COPS4 COP9 signalosome complex subunit 4, Equus caballus [A0A3Q2I1G9]

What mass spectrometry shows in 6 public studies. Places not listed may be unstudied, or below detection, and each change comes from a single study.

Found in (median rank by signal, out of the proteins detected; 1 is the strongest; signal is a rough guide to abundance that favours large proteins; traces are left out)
* right ventricle; no. 580 of 4600 (1 study)
* left atrium; no. 640 of 3100 (3 studies, 560 to 1200)
* myofibroblasts; no. 730 of 3200 (1 study)
* right atrium; no. 880 of 3900 (2 studies, 550 to 1200)
* left ventricle; no. 920 of 3600 (2 studies, 640 to 1200)
* articular cartilage; no. 1200 of 3000 (1 study)
* superficial digital flexor tendon; no. 1600 of 4600 (1 study)
* deep digital flexor tendon; no. 1700 of 3900 (1 study)
* common digital extensor tendon; no. 1800 of 3800 (1 study)